**ZMO1231 (Single-stranded-DNA-specific exonuclease RecJ) in Zymomonas mobilis**

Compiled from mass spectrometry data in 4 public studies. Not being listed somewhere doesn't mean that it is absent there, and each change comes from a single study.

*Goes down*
cellobiose-adapted growth vs glucose growth, in cell pellets of Zymomonas mobilis ZM4 expressing Caulobacter crescentus glycosyl hydrolase GH3: 6.4× (n=3)
sucrose-adapted growth vs glucose growth, in cell pellets of Zymomonas mobilis ZM4 expressing Caulobacter crescentus glycosyl hydrolase GH3: 1.8× (n=3)
aerobic vs anaerobic growth, rich medium, stationary phase, in Zymomonas mobilis ZM4 cells grown in rich medium with glucose: 2.3× (n=3)
6 h vs first sample during ammonium-limited shift to N2 fixation, in anaerobic minimal-medium cultures of Zymomonas mobilis ZM4 grown on glucose: 2.4× (n=3)
0.8 M ethanol vs untreated minimal medium, in Zymomonas mobilis ZM4 cultures grown anaerobically: 2× (n=3)
0.1 M isobutanol vs untreated minimal medium, in Zymomonas mobilis ZM4 cultures grown anaerobically: 2.3× (n=4)
0.15 M isobutanol vs untreated minimal medium, in Zymomonas mobilis ZM4 cultures grown anaerobically: 3.9× (n=4)